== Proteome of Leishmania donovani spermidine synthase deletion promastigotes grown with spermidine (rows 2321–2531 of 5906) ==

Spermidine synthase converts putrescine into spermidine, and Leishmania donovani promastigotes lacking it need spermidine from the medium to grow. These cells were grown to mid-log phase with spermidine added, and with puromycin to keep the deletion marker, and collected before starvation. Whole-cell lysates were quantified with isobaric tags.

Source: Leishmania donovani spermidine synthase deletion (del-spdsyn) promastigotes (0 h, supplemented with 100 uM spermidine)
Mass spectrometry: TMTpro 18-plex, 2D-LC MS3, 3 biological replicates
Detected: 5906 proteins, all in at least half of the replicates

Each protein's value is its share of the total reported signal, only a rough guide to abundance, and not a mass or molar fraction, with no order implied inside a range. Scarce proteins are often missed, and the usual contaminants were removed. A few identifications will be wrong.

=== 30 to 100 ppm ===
gene	protein id	description
LDBPK_010370	E9B7A1	PH-like domain-containing protein
LDBPK_010660	E9B7D0	HSP70-like protein
LDBPK_030050	E9B7M3	tRNA(Phe) (4-demethylwyosine(37)-C(7)) aminocarboxypropyltransferase
LDBPK_030210	E9B7N9	Uncharacterized protein
LDBPK_040020	E9BA51	MMS19 nucleotide excision repair protein
LDBPK_040250	E9B7Z1	Uncharacterized protein
LDBPK_050050	E9B895	Uncharacterized protein
LDBPK_050400	E9B8D0	Structural maintenance of chromosomes protein
LDBPK_050950	E9B8I5	Glutaminyl cyclase, putative
LDBPK_051070	E9B8J7	L-type lectin-like domain-containing protein
LDBPK_060480	E9B8Q8	ATP-NAD kinase-like protein
LDBPK_060630	E9B8S3	Carbonic anhydrase
LDBPK_060940	E9B8V4	Aminoacyl-tRNA hydrolase
LDBPK_061010	E9B8W1	Uncharacterized protein
LDBPK_061080	E9B8W8	Uncharacterized protein
LDBPK_070220	E9B918	Uncharacterized protein
LDBPK_070480	E9B943	Leucine Rich repeat family protein
LDBPK_080090	E9B9M9	AP-3 complex subunit delta
LDBPK_090520	E9B9T9	Serine/threonine-protein phosphatase
LDBPK_090530	E9B9U0	Uncharacterized protein
LDBPK_091200	E9BA05	PITH domain-containing protein
LDBPK_091210	E9BA06	Uncharacterized protein
LDBPK_100160	E9BA64	Leucine-rich repeat protein, putative
LDBPK_100620	E9BAA7	Zinc-binding dehydrogenase-like protein
LDBPK_100630	E9BAA8	Uncharacterized protein
LDBPK_101140	E9BAF8	Uncharacterized protein
LDBPK_110540	E9BAP2	tRNA pseudouridine(55) synthase
LDBPK_110740	E9BAR2	Uncharacterized protein
LDBPK_110860	E9BAS4	Sister chromatid cohesion protein
LDBPK_111300	E9BAW6	Uncharacterized protein
LDBPK_120040	E9BAX7	Small ribosomal subunit protein mS29
LDBPK_120130	E9BAY8	Protein kinase domain-containing protein
LDBPK_130010	E9BB76	LisH domain-containing protein
LDBPK_130620	E9BBD6	Ubiquitin-like protein
LDBPK_130650	E9BBD9	C2 domain-containing protein
LDBPK_131030	E9BBH7	DUF155 domain-containing protein
LDBPK_131100	E9BBI4	Uncharacterized protein
LDBPK_131270	E9BBK1	Sin-like protein conserved region family protein
LDBPK_140030	E9BBN8	Uncharacterized protein
LDBPK_140470	E9BBT2	Cystathionine beta-lyase-like protein
LDBPK_140710	E9BBV6	Elongation of fatty acids protein
LDBPK_140950	E9BBX7	Uncharacterized protein
LDBPK_141120	E9BBZ4	Ubiquinone biosynthesis protein
LDBPK_141290	E9BC11	FCP1 homology domain-containing protein
LDBPK_141490	E9BC31	Uncharacterized protein
LDBPK_150240	E9BC65	Serine/threonine-protein phosphatase
LDBPK_150610	E9BCA2	Uncharacterized protein
LDBPK_150710	E9BCB2	Uncharacterized protein
LDBPK_160250	E9BCM9	Elongator complex protein 3
LDBPK_160680	E9BCS1	DNA-(apurinic or apyrimidinic site) endonuclease
LDBPK_161100	E9BCW4	Ubiquitin-fold modifier 1
LDBPK_161220	E9BCX6	60S ribosomal protein L39, putative
LDBPK_170060	E9BD33	Uncharacterized protein
LDBPK_170120	E9BD36	ATP pyrophosphate-lyase
LDBPK_170130	E9BD37	ATP pyrophosphate-lyase
LDBPK_170320	E9BD53	NADH-ubiquinone oxidoreductase, mitochondrial, putative
LDBPK_170410	E9BD62	Cytidine deaminase-like protein
LDBPK_170470	E9BD68	Putative N6-adenine methyltransferase family protein
LDBPK_170860	E9BDA7	Uncharacterized protein
LDBPK_180350	E9BDL6	ATP12 chaperone protein, putative
LDBPK_180500	E9BDN1	Uncharacterized protein
LDBPK_180540	E9BDN5	Transmembrane protein 135 N-terminal domain-containing protein
LDBPK_181250	E9BDV5	Pre-RNA processing PIH1/Nop17 family protein
LDBPK_181440	E9BDX5	Uncharacterized protein
LDBPK_181520	E9BDY3	Kinesin, putative
LDBPK_181570	E9BDY8	
LDBPK_190310	E9BE27	GDT1 family protein
LDBPK_190350	E9BE31	Lipoyl synthase, mitochondrial
LDBPK_190400	E9BE35	Synaptobrevin-type transport protein, putative
LDBPK_190620	E9BE57	Uncharacterized protein
LDBPK_191140	E9BEA6	RING-type domain-containing protein
LDBPK_191220	E9BEB4	Uncharacterized protein
LDBPK_200140	E9BEG2	MORN repeat family protein
LDBPK_200310	E9BEH8	Protein-serine/threonine kinase
LDBPK_201680	E9BEW6	Uncharacterized protein
LDBPK_210570	E9BF42	Uncharacterized protein
LDBPK_210850	E9BF70	Uncharacterized protein
LDBPK_211350	E9BFC1	IQ calmodulin-binding motif containing protein, putative
LDBPK_211560	E9BFE2	Uncharacterized protein
LDBPK_211870	E9BFH3	Serine/threonine-protein kinase, putative
LDBPK_220040	E9BFM3	Uncharacterized protein
LDBPK_220720	E9BFT9	Uncharacterized protein
LDBPK_230190	E9BG39	Uncharacterized protein
LDBPK_230230	E9BG43	ATP-binding cassette protein subfamily C, member 1, putative
LDBPK_240030	E9BGL5	Uncharacterized protein
LDBPK_240930	E9BGV6	DNA replication licensing factor MCM5
LDBPK_241470	E9BH10	Kinesin, putative
LDBPK_241870	E9BH49	Uncharacterized protein
LDBPK_251130	E9BHL7	MGT2 magnesium transporter
LDBPK_251190	E9BHM3	Alpha-tubulin N-acetyltransferase
LDBPK_251800	E9BHT4	Uncharacterized protein
LDBPK_251830	E9BHT7	DUF1935 domain-containing protein
LDBPK_252430	E9BHZ7	Uncharacterized protein
LDBPK_260210	E9BI34	Alpha/beta hydrolase family protein
LDBPK_260410	E9BI54	Pseudouridylate synthase-like protein
LDBPK_260530	E9BI66	Uncharacterized protein
LDBPK_260550	E9BI68	ApaG domain-containing protein
LDBPK_261160	E9BIC8	Uncharacterized protein
LDBPK_261230	E9BID5	Uncharacterized protein
LDBPK_261350	E9BIE7	Guanine nucleotide-binding protein-like protein
LDBPK_261390	E9BIF1	J domain-containing protein
LDBPK_261630	E9BIH5	40S ribosomal protein S33, putative
LDBPK_261920	E9BIK3	Deoxyhypusine hydroxylase
LDBPK_261940	E9BIK5	Uncharacterized protein
LDBPK_262090	E9BIM0	Uncharacterized protein
LDBPK_262260	E9BIN7	Uncharacterized protein
LDBPK_270320	E9BIW6	TIP120 domain-containing protein
LDBPK_270450	E9BIX9	Uncharacterized protein
LDBPK_270600	E9BIZ3	Stress-response A/B barrel domain-containing protein
LDBPK_270710	E9BJ03	Uncharacterized protein
LDBPK_270840	E9BJ18	ATP-binding cassette protein subfamily A, member 9, putative
LDBPK_271090	E9BJ43	Translation initiation factor eIF2B subunit-like protein, putative
LDBPK_271200	E9BJ52	Uncharacterized protein
LDBPK_272100	E9BJE0	FCP1 homology domain-containing protein
LDBPK_280100	E9BK50	Uncharacterized protein
LDBPK_280280	E9BK68	Carbonic anhydrase-like protein
LDBPK_280790	E9BKB7	Hypothetical_protein_conserved
LDBPK_280940	E9BKD2	DNA replication licensing factor MCM2
LDBPK_281250	E9BJJ6	Long-chain-fatty-acid-coA ligase protein,putative
LDBPK_281340	E9BJK5	SGL domain-containing protein
LDBPK_281420	E9BJL3	ATP-dependent RNA helicase, putative
LDBPK_281680	E9BJN9	Uncharacterized protein
LDBPK_281720	E9BJP3	Kelch motif/Galactose oxidase, central domain containing protein, putative
LDBPK_282280	E9BJU9	Dynein light chain
LDBPK_282620	E9BJY2	Uncharacterized protein
LDBPK_282790	E9BJZ9	Leucine rich repeat protein, putative
LDBPK_290320	E9BKH8	Uncharacterized protein
LDBPK_290400	E9BKI6	RNA binding protein, putative
LDBPK_290430	E9BKI9	C3H1-type domain-containing protein
LDBPK_290450	E9BKJ1	Metallophos domain-containing protein
LDBPK_291440	E9BKU0	RNA-binding protein, putative
LDBPK_291550	E9BKV3	1-phosphatidylinositol 4-kinase
LDBPK_292560	E9BL53	Heat shock protein 20, putative
LDBPK_300860	E9BLH9	Uncharacterized protein
LDBPK_301060	E9BLJ9	Protein kinase, putative
LDBPK_301420	E9BLN5	Non-specific serine/threonine protein kinase
LDBPK_302560	E9BLZ9	ADF-H domain-containing protein
LDBPK_302930	E9BM36	Mitogen-activated protein kinase 5, putative
LDBPK_310810	E9BMK4	C2 domain protein, putative
LDBPK_310890	E9BML2	Ras-like small GTPases, putative
LDBPK_311400	E9BMR4	Uncharacterized protein
LDBPK_311410	E9BMR5	Uncharacterized protein
LDBPK_311420	E9BMR6	zf-LSD1 domain-containing protein
LDBPK_311530	E9BMS7	Uncharacterized protein
LDBPK_320480	E9BNF2	Leucine Rich repeat family protein
LDBPK_320650	E9BNG9	Uncharacterized protein
LDBPK_321290	E9BNN2	ADP-ribosylation factor GTPase activating protein 1, putative
LDBPK_321490	E9BNQ2	Uncharacterized protein
LDBPK_321690	E9BNS2	Uncharacterized protein
LDBPK_321920	E9BNU5	Superoxide dismutase
LDBPK_322040	E9BNV6	Uncharacterized protein
LDBPK_322110	E9BNW3	DUF4200 domain-containing protein
LDBPK_322820	E9BP33	VASt domain-containing protein
LDBPK_322840	E9BP35	Uncharacterized protein
LDBPK_322870	E9BP38	Uncharacterized protein
LDBPK_322950	E9BP46	RNA-binding protein, putative
LDBPK_323350	E9BP85	IQ calmodulin-binding motif family protein
LDBPK_323490	E9BP99	Uncharacterized protein
LDBPK_324100	E9BPF9	Suppressor of forked domain-containing protein
LDBPK_330060	E9BPT5	Guanine nucleotide-binding protein subunit beta-like protein
LDBPK_330210	E9BPV0	Zinc carboxypeptidase, putative
LDBPK_330510	E9BPY0	Uncharacterized protein
LDBPK_330570	E9BPY6	Uncharacterized protein
LDBPK_331230	E9BQ54	Uncharacterized protein
LDBPK_332010	E9BQD1	Charged multivesicular body protein 1a
LDBPK_332240	E9BQF4	HIT-type domain-containing protein
LDBPK_332860	E9BPM4	Beta-ketoacyl-[acyl-carrier-protein] synthase I
LDBPK_332910	E9BPM9	Ubiquitin-conjugating enzyme, putative
LDBPK_340050	E9BQF9	Cleft_lip_and_palate_transmembrane_protein_1_(CLP TM1)_putative/Pfam:PF05602
LDBPK_340240	E9BQH8	GOLD domain-containing protein
LDBPK_340550	E9BQK9	Ch34 protein
LDBPK_340780	E9BQN2	CBF domain-containing protein
LDBPK_340920	E9BQP4	C3H1-type domain-containing protein
LDBPK_341070	E9BQQ8	Myosin IB heavy chain, putative
LDBPK_341950	E9BQZ4	Dual specificity protein phosphatase, putative
LDBPK_342040	E9BR02	Dynamin-type G domain-containing protein
LDBPK_342320	E9BR30	Protein phosphatase 2C-like protein
LDBPK_343800	E9BRH8	AP-1 complex subunit gamma
LDBPK_343930	E9BRJ1	Uncharacterized protein
LDBPK_350310	E9BRR3	Uncharacterized protein
LDBPK_350320	E9BRR4	Serine palmitoyltransferase, putative
LDBPK_350390	E9BRS1	Uncharacterized protein
LDBPK_351050	E9BRY1	Cupin_5 domain-containing protein
LDBPK_352110	E9BS84	Uncharacterized protein
LDBPK_352170	E9BS87	Uncharacterized protein
LDBPK_352330	E9BSA3	Uncharacterized protein
LDBPK_352750	E9BSE5	Uncharacterized protein
LDBPK_353120	E9BSI2	Uncharacterized protein
LDBPK_353520	E9BSM3	PKS_AT domain-containing protein
LDBPK_353890	E9BSQ9	30S Ribosomal protein S17-like protein
LDBPK_354220	E9BSU2	Elongation factor 1-alpha, putative
LDBPK_354640	E9BSY3	Uncharacterized protein
LDBPK_361380	E9BTJ7	J domain-containing protein
LDBPK_361440	E9BTK3	Uncharacterized protein
LDBPK_361560	E9BTL5	Uncharacterized protein
LDBPK_361820	E9BTP1	Uncharacterized protein
LDBPK_362110	E9BTS0	Uncharacterized protein
LDBPK_362450	E9BTV4	Glucokinase
LDBPK_362680	E9BTX7	Uncharacterized protein
LDBPK_363820	E9BU90	Uncharacterized protein
LDBPK_364080	E9BUB6	Uncharacterized protein
LDBPK_364470	E9BUF5	Uncharacterized protein
LDBPK_364510	E9BUF9	Trypanothione synthetase-like protein
LDBPK_365150	E9BUM3	Calponin-homology (CH) domain-containing protein
LDBPK_365390	E9BUP7	MI domain-containing protein
LDBPK_365770	E9BUT4	PCIF1_WW domain-containing protein
LDBPK_365900	E9BUU7	DUF3456 domain-containing protein
LDBPK_366030	E9BUW0	tRNA (adenine(58)-N(1))-methyltransferase non-catalytic subunit TRM6
LDBPK_366080	E9BUW5	Nitroreductase domain-containing protein
LDBPK_366590	E9BV15	Uncharacterized protein
LDBPK_366900	E9BV46	Uncharacterized protein